# Vitis vinifera VIT_17s0053g00120 (Succinate--CoA ligase)

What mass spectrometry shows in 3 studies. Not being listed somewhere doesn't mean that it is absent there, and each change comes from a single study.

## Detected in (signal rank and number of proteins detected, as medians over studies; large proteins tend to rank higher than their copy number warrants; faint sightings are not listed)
leaf petiole (Vitis vinifera with Grapevine red blotch virus)  rank 340 of 4000 (1 study)
leaf petiole  rank 380 of 3900 (1 study)
young leaf  rank 360 of 2400 (1 study)
young leaf (Vitis vinifera with Grapevine red blotch virus)  rank 370 of 2400 (1 study)
leaf (Vitis vinifera with Grapevine red blotch virus)  rank 410 of 3000 (1 study)
leaf  rank 430 of 2900 (1 study)
berry skin (Vitis vinifera with Vitis labrusca)  rank 230 of 820 (1 study)
berry skin  rank 350 of 1000 (1 study)
berry mesocarp  rank 520 of 1400 (1 study)
berry skin (Vitis vinifera with Vitis berlandieri with Vitis riparia)  rank 470 of 1000 (1 study)